## Zymomonas mobilis ZMO0668, ATP synthase F(0) sector subunit c

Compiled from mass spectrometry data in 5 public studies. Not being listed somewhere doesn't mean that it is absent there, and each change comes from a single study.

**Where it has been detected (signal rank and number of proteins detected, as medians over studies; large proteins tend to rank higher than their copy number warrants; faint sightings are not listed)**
cultured cells | no. 560 of 1500 (5 studies, 500 to 620)

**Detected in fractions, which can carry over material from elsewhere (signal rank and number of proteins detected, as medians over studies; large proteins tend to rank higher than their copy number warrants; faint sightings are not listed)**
cultured cells, culture medium | no. 270 of 1200 (1 study)

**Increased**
cellobiose-adapted growth vs glucose growth — cell pellets of Zymomonas mobilis ZM4 expressing Caulobacter crescentus glycosyl hydrolase GH3 — 1.7-fold (n=3)
ammonium-limited shift to N2 fixation (2 h) vs ammonium-replete control at 2 h — anaerobic minimal-medium cultures of Zymomonas mobilis ZM4 grown on glucose — 1.9-fold (n=2)
100% hydrolysate vs minimal medium — Zymomonas mobilis ZM4 cultures grown anaerobically — 2.5-fold (n=3)

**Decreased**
sucrose-adapted growth vs glucose growth — extracellular fraction (culture supernatant) of Zymomonas mobilis ZM4 expressing Caulobacter crescentus glycosyl hydrolase GH3 — 2.3-fold (n=3)
0.3 M ethanol vs untreated minimal medium — Zymomonas mobilis ZM4 cultures grown anaerobically — 1.6-fold (n=3)